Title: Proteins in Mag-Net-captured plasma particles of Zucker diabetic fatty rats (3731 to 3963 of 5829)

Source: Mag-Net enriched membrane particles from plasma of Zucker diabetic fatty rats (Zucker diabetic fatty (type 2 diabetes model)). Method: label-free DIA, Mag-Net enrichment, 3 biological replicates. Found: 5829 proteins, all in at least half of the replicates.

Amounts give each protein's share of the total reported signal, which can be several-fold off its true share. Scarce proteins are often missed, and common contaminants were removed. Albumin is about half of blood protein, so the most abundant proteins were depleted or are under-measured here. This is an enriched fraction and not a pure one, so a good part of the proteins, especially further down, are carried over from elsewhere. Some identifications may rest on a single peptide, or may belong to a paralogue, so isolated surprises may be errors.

Eif2b2 [Q62818]: 7.4 ppm; ENSRNOG00000064886 [A0A8I6A2J1]: 7.4 ppm; Dock10 [A0A8I6ADN8]: 7.4 ppm; Defa [Q62715]: 7.4 ppm; Dynlt3 [F7FAB7]: 7.4 ppm; Stc2 [Q9R0K8]: 7.4 ppm; Chst1 [Q5RJQ0]: 7.4 ppm; ENSRNOG00000063193 [A0A8I6AE55]: 7.4 ppm; Rabl3 [A0A8I6A072]: 7.4 ppm.
Amacr [P70473]: 7.4 ppm; Ggta1 [Q3L7M0]: 7.4 ppm; Exog [D3ZTW9]: 7.4 ppm; Rffl [Q8CIN9]: 7.4 ppm; Rnf167 [Q5XIL0]: 7.4 ppm; Alg8 [E9PT91]: 7.4 ppm; Ralgapa2 [P86411]: 7.4 ppm; Stk38l [A4GW50]: 7.4 ppm; Map7 [A0A8I6GKH8]: 7.4 ppm.
Fam3a [A0A8I5ZRV3]: 7.4 ppm; Dnajb6 [Q6AYU3]: 7.4 ppm; Ccdc167 [A0A8I6A193]: 7.3 ppm; Irak1 [A0A0G2JYX9]: 7.3 ppm; Muc6 [D4A6I9]: 7.3 ppm; Arhgef40 [A0A0G2JZE7]: 7.3 ppm; Tecpr2 [D4A6U4]: 7.3 ppm; C9orf72 [Q66HC3]: 7.3 ppm; Mt-cyb [P00159]: 7.3 ppm.
Dpp4 [P14740]: 7.3 ppm; Tinagl1 [Q9EQT5]: 7.3 ppm; Kifbp [Q4G074]: 7.3 ppm; Gip [Q06145]: 7.3 ppm; Map2k2 [P36506]: 7.3 ppm; Tusc3 [Q6AY49]: 7.3 ppm; Coq9 [Q68FT1]: 7.3 ppm; Cldnd1 [G3V674]: 7.3 ppm; Dennd2d [A0A8I6ACY0]: 7.3 ppm.
Clstn3 [Q8R553]: 7.2 ppm; Cdk17 [O35831]: 7.2 ppm; Ubac1 [Q5XIR9]: 7.2 ppm; Lsamp [Q62813]: 7.2 ppm; Use1 [A0A8I6A1D9]: 7.2 ppm; Bmp2k [A0A8I6GK59]: 7.2 ppm; Zc3h15 [Q6U6G5]: 7.2 ppm; Bles03 [Q566Q8]: 7.2 ppm; Acox2 [P97562]: 7.2 ppm.
AABR07044397.1 [M0R4E9]: 7.2 ppm; Tmem185a [A0A8I6A9A9]: 7.2 ppm; Clec4f [P10716]: 7.2 ppm; Fhit [Q9JIX3]: 7.2 ppm; Apoo [M0R7V3]: 7.2 ppm; Themis2 [D3ZDR7]: 7.2 ppm; Traf6 [B5DF45]: 7.2 ppm; Sys1 [D3ZY25]: 7.2 ppm; Tacc3 [A0A8I5Y652]: 7.2 ppm.
Rps29 [P62275]: 7.2 ppm; Glmn [D3ZKQ3]: 7.2 ppm; Bloc1s5 [B2GV52]: 7.2 ppm; Gulp1 [Q5PQS4]: 7.1 ppm; Gnpat [Q9ES71]: 7.1 ppm; Arfrp1 [Q63055]: 7.1 ppm; Fndc3a [A0A8I5ZVT2]: 7.1 ppm; Gimap5 [Q8K3L6]: 7.1 ppm; Dcxr [Q920P0]: 7.1 ppm.
Prph [P21807]: 7.1 ppm, seen in 2 of 3; Wasl [O08816]: 7.1 ppm; Nmes1 [Q5RK28]: 7.1 ppm; Anks1a [A0A0G2K2G7]: 7.1 ppm; Ezr [P31977]: 7.1 ppm; Xk [Q5GH61]: 7.1 ppm; Pdpk1 [O55173]: 7.1 ppm; Anapc5 [A1L1K3]: 7.1 ppm; ENSRNOG00000066076 [D3ZCD6]: 7.1 ppm.
Vldlr [P98166]: 7.1 ppm; Yipf6 [Q4QQU5]: 7.1 ppm; Wdr45b [Q2MCP5]: 7.1 ppm; Mcur1 [D3ZEJ2]: 7 ppm; Ghrl [Q9QYH7]: 7 ppm; Cilp2 [D3ZE05]: 7 ppm; Col6a5 [A0A0G2JTX7]: 7 ppm; Lsm12 [A0A8I6GM11]: 7 ppm; Smg8 [D3ZQ80]: 7 ppm.
Itgb1bp1 [B5DFL3]: 7 ppm; Ergic2 [A0A0G2JYN4]: 7 ppm; Hgsnat [A0A8I6AE78]: 7 ppm; Tmem19 [Q6P726]: 7 ppm; Gpn2 [D4A7C0]: 7 ppm; Cul4a [F7FNG5]: 7 ppm; Alg10b [O88788]: 7 ppm; Ang2 [Q5GAM5]: 7 ppm; Tyro3 [P55146]: 7 ppm.
Ttc5 [Q5BK48]: 7 ppm; Tmem168 [Q5PQM0]: 7 ppm; Rasa2 [Q63713]: 7 ppm; Kidins220 [Q9EQG6]: 7 ppm; Fmc1 [Q4G012]: 7 ppm; Sos1 [D4A3T0]: 7 ppm; Rnf170 [A0A8I5ZKY1]: 7 ppm; Agrp [F1MAG1]: 7 ppm; Zbtb8os [M0R5Y9]: 7 ppm, seen in 2 of 3.
Hccs [D3ZL85]: 7 ppm; Abhd10 [Q5I0K5]: 7 ppm; Hs2st1 [G3V7N0]: 7 ppm; Snx13 [A0A0G2JUH8]: 7 ppm; Mrps23 [D3ZIN7]: 7 ppm; Hnrnph2 [Q6AY09]: 6.9 ppm; Ppm1f [Q9WVR7]: 6.9 ppm; Farp2 [D3ZFK8]: 6.9 ppm; Golph3 [Q9ERE4]: 6.9 ppm.
Ugt2b37 [P19488]: 6.9 ppm; Cyp8b1 [G3V8J2]: 6.9 ppm; Mrps27 [D4A3E8]: 6.9 ppm; Pdgfra [P20786]: 6.9 ppm; Camp [G3V8S9]: 6.9 ppm; Hspa14 [Q6AYB4]: 6.9 ppm; Ubxn6 [A0A0G2K012]: 6.9 ppm; Phactr4 [A0A8I6AJP4]: 6.9 ppm; Tmt1b [Q562C4]: 6.9 ppm.
Glod5 [D3Z9B0]: 6.9 ppm; Decr1 [Q64591]: 6.9 ppm; Acy3 [Q5M876]: 6.9 ppm; Nrp1 [Q9QWJ9]: 6.9 ppm; Ilf3 [Q9JIL3]: 6.9 ppm; Elp6 [B2RYG8]: 6.8 ppm; Dennd10 [F1LNS2]: 6.8 ppm; Nfkb1 [Q63369]: 6.8 ppm; Ldah [Q5HZX7]: 6.8 ppm.
Tle3 [Q9JIT3]: 6.8 ppm; Slc6a6 [P31643]: 6.8 ppm; ENSRNOG00000062915 [A0A8I6A938]: 6.8 ppm, seen in 2 of 3; Rps15 [P62845]: 6.8 ppm; Chkb [O54783]: 6.8 ppm; Rabggtb [Q08603]: 6.8 ppm; Dcn [Q01129]: 6.8 ppm; Faah [P97612]: 6.8 ppm; Gfm1 [Q07803]: 6.8 ppm.
Adam9 [A0A8I5Y224]: 6.8 ppm; Pmvk [Q5RK24]: 6.8 ppm; Clec3b [D3ZUU6]: 6.8 ppm; ENSRNOG00000063713 [A0A8I6AKH5]: 6.8 ppm; Cdc27 [Q4V8A2]: 6.8 ppm; Tmsb10 [P63312]: 6.8 ppm; Cttnbp2nl [D4A8X8]: 6.8 ppm; Sh3bp5l [B2GUX8]: 6.8 ppm; Rab43 [Q53B90]: 6.8 ppm.
Lamtor3 [Q5U204]: 6.8 ppm; Tubgcp2 [B2RYP8]: 6.8 ppm; Dnajb12 [F7F4L4]: 6.8 ppm; Fhip1b [Q66H54]: 6.7 ppm; Mrpl24 [Q66H47]: 6.7 ppm; ENSRNOG00000070247 [F1LYF1]: 6.7 ppm; Fn3krp [B2RYN1]: 6.7 ppm; Mgat3 [Q02527]: 6.7 ppm; Nkiras2 [D3ZCK2]: 6.7 ppm.
Aldh3b1 [Q5XI42]: 6.7 ppm; Mrpl22 [P0C2C0]: 6.7 ppm; Hmgcs1 [P17425]: 6.7 ppm; Vnn3 [D4A183]: 6.7 ppm; Blvra [P46844]: 6.7 ppm; Dnajc2 [Q7TQ20]: 6.7 ppm; Isg20 [Q5RJP5]: 6.7 ppm; Acsf3 [D3ZUX7]: 6.7 ppm; ENSRNOG00000064415 [A0A8I5ZUT3]: 6.7 ppm.
Sult1a1 [P17988]: 6.7 ppm; Nadk [A0A8I6AFT7]: 6.7 ppm; Dctn3 [A0A8I5YB95]: 6.7 ppm; Mcee [A0A8I5YC26]: 6.7 ppm; Trip10 [P97531]: 6.7 ppm; Mtfr1l [Q5XII9]: 6.7 ppm; Nup214 [D4ACK1]: 6.7 ppm; Lyplal1 [D3ZFS7]: 6.7 ppm; Acss2 [A0A8I6GJ11]: 6.7 ppm.
Rps19 [P17074]: 6.7 ppm; Vps37a [Q4V794]: 6.7 ppm; Pgm2l1 [D3Z955]: 6.7 ppm; Vim [P31000]: 6.6 ppm; Idi1 [O35760]: 6.6 ppm; Hmgn5 [B4F777]: 6.6 ppm; Mrpl9 [Q641X9]: 6.6 ppm; Ankrd17 [A0A8I6AAR9]: 6.6 ppm; Atp6ap2 [Q6AXS4]: 6.6 ppm.
Litaf [P0C0T0]: 6.6 ppm; Rpl31 [P62902]: 6.6 ppm; Ro60 [D3ZRN5]: 6.6 ppm; Armc1 [B0BN83]: 6.6 ppm; Cadm1 [Q6AYP5]: 6.6 ppm; Smg6 [D4A589]: 6.6 ppm; Pofut2 [D3ZUN5]: 6.6 ppm; Cdh6 [P55280]: 6.6 ppm; Glb1l3 [Q5XIL5]: 6.6 ppm.
Dhx9 [A0A8I6ABZ7]: 6.6 ppm; Dhrs4 [Q8VID1]: 6.6 ppm; Bckdhb [P35738]: 6.6 ppm; Glrx2 [Q6AXW1]: 6.6 ppm; Gskip [Q5PPI3]: 6.6 ppm; Arel1 [D3ZVC4]: 6.6 ppm; Eef1akmt1 [A0A096MKD1]: 6.5 ppm; Plin1 [P43884]: 6.5 ppm; AABR07065781.1 [D4ADK9]: 6.5 ppm.
Pcnx3 [D3ZSQ1]: 6.5 ppm; Adgrg6 [A0A0G2JST1]: 6.5 ppm; Rps6kb2 [D4AE24]: 6.5 ppm; Ap4e1 [D3ZX21]: 6.5 ppm; Cask [Q62915]: 6.5 ppm; UPF0729 protein C18orf32 homolog (B1WC88): 6.5 ppm; Clcc1 [Q9WU61]: 6.5 ppm; Commd10 [Q68FS9]: 6.5 ppm; Mepe [Q9ES02]: 6.5 ppm.
Naa16 [M0RC73]: 6.5 ppm; Pter [Q63530]: 6.5 ppm; Dcakd [Q6AY55]: 6.5 ppm; Eng [Q6Q3E8]: 6.5 ppm; Ppm1l [A0A8I5ZU99]: 6.5 ppm; Wdr20 [A0A0G2K2B7]: 6.5 ppm; Abhd11 [A0A8I6AS56]: 6.5 ppm; Stoml2 [Q4FZT0]: 6.5 ppm; Treml2 [D3ZF32]: 6.5 ppm.
Scoc [Q5RJZ6]: 6.5 ppm; Itih5 [A0A8I5ZZF0]: 6.4 ppm; Colgalt1 [B1H282]: 6.4 ppm; Haus6 [A0A0G2K4Y6]: 6.4 ppm; Lman2l [A0A8I6G604]: 6.4 ppm; Tmem161a [F7EZW5]: 6.4 ppm; Commd9 [Q3MIE7]: 6.4 ppm; Tbc1d20 [Q6AXR1]: 6.4 ppm; Gpr107 [D3ZWZ9]: 6.4 ppm.
Tomm34 [Q3KRD5]: 6.4 ppm; Enoph1 [Q5PPH0]: 6.4 ppm; Abcf3 [Q66H39]: 6.4 ppm; Gclc [P19468]: 6.4 ppm; Timm22 [Q9JKW1]: 6.4 ppm; Map3k4 [A0A8I5ZUS1]: 6.4 ppm; Bloc1s2 [Q32WR5]: 6.4 ppm; Tusc1 [A0A8I5ZZN7]: 6.4 ppm, seen in 2 of 3.